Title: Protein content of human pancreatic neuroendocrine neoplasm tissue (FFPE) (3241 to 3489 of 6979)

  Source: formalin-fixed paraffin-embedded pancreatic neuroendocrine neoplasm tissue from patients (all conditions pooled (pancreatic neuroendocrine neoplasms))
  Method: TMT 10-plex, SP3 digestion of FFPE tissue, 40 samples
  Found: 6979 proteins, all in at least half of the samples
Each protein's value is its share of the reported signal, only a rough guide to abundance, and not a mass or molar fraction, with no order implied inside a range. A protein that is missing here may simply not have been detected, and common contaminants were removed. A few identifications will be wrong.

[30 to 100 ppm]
  ABI3BP Target of Nesh-SH3
  ABRAXAS2 BRISC complex subunit Abraxas 2
  ACAD8 Isobutyryl-CoA dehydrogenase, mitochondrial
  ACBD5 Acyl-CoA-binding domain-containing protein 5
  ACSF2 Medium-chain acyl-CoA ligase ACSF2, mitochondrial
  ACSS2 Acetyl-coenzyme A synthetase, cytoplasmic
  ADISSP Adipose-secreted signaling protein
  AKR1C2 Aldo-keto reductase family 1 member C2
  AKT1S1 Proline-rich AKT1 substrate 1
  ALDOB Fructose-bisphosphate aldolase B
  ANP32E Acidic leucine-rich nuclear phosphoprotein 32 family member E
  APOL1 Apolipoprotein L1
  ARAF Serine/threonine-protein kinase A-Raf
  ARHGAP5 Rho GTPase-activating protein 5
  ARHGEF10L Rho guanine nucleotide exchange factor 10-like protein
  ARHGEF7 Rho guanine nucleotide exchange factor 7
  ATG9A Autophagy-related protein 9A
  AUP1 Lipid droplet-regulating VLDL assembly factor AUP1
  BABAM1 BRISC and BRCA1-A complex member 1
  BIN3 Bridging integrator 3
  BLOC1S5 Biogenesis of lysosome-related organelles complex 1 subunit 5
  BORCS6 BLOC-1-related complex subunit 6
  BRK1 Protein BRICK1
  BSPRY B box and SPRY domain-containing protein
  BYSL Bystin
  C2 Complement C2
  C4A Complement C4-A
  C9orf78 Splicing factor C9orf78
  CACFD1 Calcium channel flower homolog
  CADM1 Cell adhesion molecule 1
  CAMSAP1 Calmodulin-regulated spectrin-associated protein 1
  CARS2 Probable cysteine--tRNA ligase, mitochondrial
  CCDC12 Coiled-coil domain-containing protein 12
  CCDC9B Coiled-coil domain-containing protein 9B
  CCNT1 Cyclin-T1
  CDC40 Pre-mRNA-processing factor 17
  CDK13 Cyclin-dependent kinase 13
  CDKN1B Cyclin-dependent kinase inhibitor 1B
  CELF3 CUGBP Elav-like family member 3
  CFAP20 Cilia- and flagella-associated protein 20
  CGGBP1 CGG triplet repeat-binding protein 1
  CISD2 CDGSH iron-sulfur domain-containing protein 2
  CLC Galectin-10
  CLPTM1 Putative lipid scramblase CLPTM1
  COPS7B COP9 signalosome complex subunit 7b
  COQ9 Ubiquinone biosynthesis protein COQ9, mitochondrial
  CPSF2 Cleavage and polyadenylation specificity factor subunit 2
  CRABP2 Cellular retinoic acid-binding protein 2
  CRTAP Cartilage-associated protein
  CSNK2B Casein kinase II subunit beta
  CYBRD1 Plasma membrane ascorbate-dependent reductase CYBRD1
  CYFIP2 Cytoplasmic FMR1-interacting protein 2
  CYP20A1 Cytochrome P450 20A1
  DCAF1 DDB1- and CUL4-associated factor 1
  DCTPP1 dCTP pyrophosphatase 1
  DCUN1D1 DCN1-like protein 1
  DDX56 Probable ATP-dependent RNA helicase DDX56
  DGKZ Diacylglycerol kinase zeta
  DGUOK Deoxyguanosine kinase, mitochondrial
  DICER1 Endoribonuclease Dicer
  DLGAP4 Disks large-associated protein 4
  DMXL1 DmX-like protein 1
  DNAJB2 DnaJ homolog subfamily B member 2
  DPF2 Zinc finger protein ubi-d4
  DPYD Dihydropyrimidine dehydrogenase [NADP(+)]
  DPYSL4 Dihydropyrimidinase-related protein 4
  DYSF Dysferlin
  ECE1 Endothelin-converting enzyme 1
  ECI2 Enoyl-CoA delta isomerase 2
  EDC3 Enhancer of mRNA-decapping protein 3
  EIF2B5 Translation initiation factor eIF2B subunit epsilon
  EIF4E Eukaryotic translation initiation factor 4E
  EMC3 ER membrane protein complex subunit 3
  ENPP1 Ectonucleotide pyrophosphatase/phosphodiesterase family member 1
  ERBIN Erbin
  F9 Coagulation factor IX
  FAM234B Protein FAM234B
  FAM91A1 Protein FAM91A1
  FAM98C Protein FAM98C
  FMC1 Protein FMC1 homolog
  FOXK2 Forkhead box protein K2
  GABARAPL2 Gamma-aminobutyric acid receptor-associated protein-like 2
  GAD2 Glutamate decarboxylase 2
  GCH1 GTP cyclohydrolase 1
  GGA2 ADP-ribosylation factor-binding protein GGA2
  GIPC1 PDZ domain-containing protein GIPC1
  GM2A Ganglioside GM2 activator
  GNG2 Guanine nucleotide-binding protein G(I)/G(S)/G(O) subunit gamma-2
  GPC1 Glypican-1
  GTF2B Transcription initiation factor IIB
  GTF3C4 General transcription factor 3C polypeptide 4
  GUK1 Guanylate kinase
  H2BC26 Histone H2B type 3-B
  HABP2 Factor VII-activating protease
  HAO1 2-Hydroxyacid oxidase 1
  HDHD3 Haloacid dehalogenase-like hydrolase domain-containing protein 3
  HEATR5B HEAT repeat-containing protein 5B
  HLA-C HLA class I histocompatibility antigen, C alpha chain
  HLCS Biotin--protein ligase
  HSDL1 Inactive hydroxysteroid dehydrogenase-like protein 1
  HSPA13 Heat shock 70 kDa protein 13
  HSPB6 Heat shock protein beta-6
  IBA57 Iron-sulfur cluster assembly factor IBA57, mitochondrial
  IDE Insulin-degrading enzyme
  IFIT5 Interferon-induced protein with tetratricopeptide repeats 5
  IFT27 Intraflagellar transport protein 27 homolog
  IGFALS Insulin-like growth factor-binding protein complex acid labile subunit
  INSR Insulin receptor
  IRAG1 Inositol 1,4,5-triphosphate receptor associated 1
  ITIH5 Inter-alpha-trypsin inhibitor heavy chain H5
  JCHAIN Immunoglobulin J chain
  KANK3 KN motif and ankyrin repeat domain-containing protein 3
  KCMF1 E3 ubiquitin-protein ligase KCMF1
  KRR1 KRR1 small subunit processome component homolog
  LEMD3 Inner nuclear membrane protein Man1
  LEO1 RNA polymerase-associated protein LEO1
  LMF2 Lipase maturation factor 2
  LOXL4 Lysyl oxidase homolog 4
  LPIN2 Phosphatidate phosphatase LPIN2
  LRSAM1 E3 ubiquitin-protein ligase LRSAM1
  LSM4 U6 snRNA-associated Sm-like protein LSm4
  LYAR Cell growth-regulating nucleolar protein
  MAMDC2 MAM domain-containing protein 2
  MAP4K4 Mitogen-activated protein kinase kinase kinase kinase 4
  MAPK9 Mitogen-activated protein kinase 9
  MCRIP1 Mapk-regulated corepressor-interacting protein 1
  MEP1B Meprin A subunit beta
  METTL14 N(6)-adenosine-methyltransferase non-catalytic subunit METTL14
  MFN1 Mitofusin-1
  MGST3 Glutathione S-transferase 3, mitochondrial
  MICALL2 MICAL-like protein 2
  MMAA Methylmalonic aciduria type A protein, mitochondrial
  MME Neprilysin
  MOXD1 DBH-like monooxygenase protein 1
  MRPL47 Large ribosomal subunit protein uL29m
  MRPL50 Large ribosomal subunit protein mL50
  MRPS17 Small ribosomal subunit protein uS17m
  MRPS7 Small ribosomal subunit protein uS7m
  MSI2 RNA-binding protein Musashi homolog 2
  MTX2 Metaxin-2
  MTX3 Metaxin-3
  MXRA7 Matrix-remodeling-associated protein 7
  NCALD Neurocalcin-delta
  NCOR1 Nuclear receptor corepressor 1
  NDUFA12 NADH dehydrogenase [ubiquinone] 1 alpha subcomplex subunit 12
  NDUFA4 Cytochrome c oxidase subunit NDUFA4
  NDUFB4 NADH dehydrogenase [ubiquinone] 1 beta subcomplex subunit 4
  NEU1 Sialidase-1
  NFYC Nuclear transcription factor Y subunit gamma
  NPEPL1 Probable aminopeptidase NPEPL1
  NRBP1 Nuclear receptor-binding protein
  NUDT14 Uridine diphosphate glucose pyrophosphatase NUDT14
  NUMB Protein numb homolog
  NUP58 Nucleoporin p58/p45
  OTULIN Ubiquitin thioesterase otulin
  P4HA2 Prolyl 4-hydroxylase subunit alpha-2
  PAK1 Serine/threonine-protein kinase PAK 1
  PAPPA2 Pappalysin-2
  PARP9 Protein mono-ADP-ribosyltransferase PARP9
  PDCD6 Programmed cell death protein 6
  PECAM1 Platelet endothelial cell adhesion molecule
  PES1 Pescadillo homolog
  PICK1 PRKCA-binding protein
  PIK3R4 Phosphoinositide 3-kinase regulatory subunit 4
  PLEKHG2 Pleckstrin homology domain-containing family G member 2
  PLEKHO2 Pleckstrin homology domain-containing family O member 2
  PLOD2 Procollagen-lysine,2-oxoglutarate 5-dioxygenase 2
  PODXL Podocalyxin
  POLR1A DNA-directed RNA polymerase I subunit RPA1
  POLR1E DNA-directed RNA polymerase I subunit RPA49
  POP1 Ribonucleases P/MRP protein subunit POP1
  PPCS Phosphopantothenate--cysteine ligase
  PPFIA3 Liprin-alpha-3
  PPIE Peptidyl-prolyl cis-trans isomerase E
  PPP1R1A Protein phosphatase 1 regulatory subunit 1A
  PPP2R2D Serine/threonine-protein phosphatase 2A 55 kDa regulatory subunit B delta isoform
  PPP4R1 Serine/threonine-protein phosphatase 4 regulatory subunit 1
  PRRC2B Protein PRRC2B
  PSMB3 Proteasome subunit beta type-3
  PUM2 Pumilio homolog 2
  PUM3 Pumilio homolog 3
  PVR Poliovirus receptor
  RAB6B Ras-related protein Rab-6B
  RABAC1 Prenylated Rab acceptor protein 1
  RAP2B Ras-related protein Rap-2b
  RAPH1 Ras-associated and pleckstrin homology domains-containing protein 1
  RBBP6 E3 ubiquitin-protein ligase RBBP6
  RBM27 RNA-binding protein 27
  RBM34 RNA-binding protein 34
  RCN3 Reticulocalbin-3
  REXO2 Oligoribonuclease, mitochondrial
  RFC2 Replication factor C subunit 2
  RNASE4 Ribonuclease 4
  RNASEH2A Ribonuclease H2 subunit A
  RNF31 E3 ubiquitin-protein ligase RNF31
  RPL26L1 Ribosomal protein uL24-like
  RPTOR Regulatory-associated protein of mTOR
  RPUSD2 Pseudouridylate synthase RPUSD2
  RRP9 U3 small nucleolar RNA-interacting protein 2
  SEC24A Protein transport protein Sec24A
  SEPHS1 Selenide, water dikinase 1
  SEPHS2 Selenide, water dikinase 2
  SEPSECS O-phosphoseryl-tRNA(Sec) selenium transferase
  SEZ6L2 Seizure 6-like protein 2
  SGCD Delta-sarcoglycan
  SHPK Sedoheptulokinase
  SIRPA Tyrosine-protein phosphatase non-receptor type substrate 1
  SLC2A13 Proton myo-inositol cotransporter
  SLC7A8 Large neutral amino acids transporter small subunit 2
  SNAP23 Synaptosomal-associated protein 23
  SNF8 Vacuolar-sorting protein SNF8
  SNRPC U1 small nuclear ribonucleoprotein C
  SPG21 Maspardin
  SPNS1 Protein spinster homolog 1
  SPTBN4 Spectrin beta chain, non-erythrocytic 4
  SPTLC2 Serine palmitoyltransferase 2
  SRA1 Steroid receptor RNA activator 1
  SRCIN1 SRC kinase signaling inhibitor 1
  STAM Signal transducing adapter molecule 1
  STRIP1 Striatin-interacting protein 1
  STX12 Syntaxin-12
  SV2A Synaptic vesicle glycoprotein 2A
  TBL1X F-box-like/WD repeat-containing protein TBL1X
  TCIRG1 V-type proton ATPase 116 kDa subunit a 3
  THOC1 THO complex subunit 1
  TIMM23 Mitochondrial import inner membrane translocase subunit Tim23
  TM9SF1 Transmembrane 9 superfamily member 1
  TM9SF3 Transmembrane 9 superfamily member 3
  TMEM209 Transmembrane protein 209
  TOM1L1 TOM1-like protein 1
  TOMM40 Mitochondrial import receptor subunit TOM40 homolog
  TRAF2 TNF receptor-associated factor 2
  TRAPPC10 Trafficking protein particle complex subunit 10
  TXNDC12 Thioredoxin domain-containing protein 12
  UBA7 Ubiquitin-like modifier-activating enzyme 7
  UCHL5 Ubiquitin carboxyl-terminal hydrolase isozyme L5
  URI1 Unconventional prefoldin RPB5 interactor 1
  USP16 Ubiquitin carboxyl-terminal hydrolase 16
  UTP20 Small subunit processome component 20 homolog
  VIPAS39 Spermatogenesis-defective protein 39 homolog
  VPS11 Vacuolar protein sorting-associated protein 11 homolog
  VPS35L VPS35 endosomal protein-sorting factor-like
  VPS37B Vacuolar protein sorting-associated protein 37B
  WDR48 WD repeat-containing protein 48
  WDR7 WD repeat-containing protein 7
  WDR81 WD repeat-containing protein 81
  ZC3HAV1L Zinc finger CCCH-type antiviral protein 1-like
  ZMYND8 MYND-type zinc finger-containing chromatin reader ZMYND8
  ZNF512 Zinc finger protein 512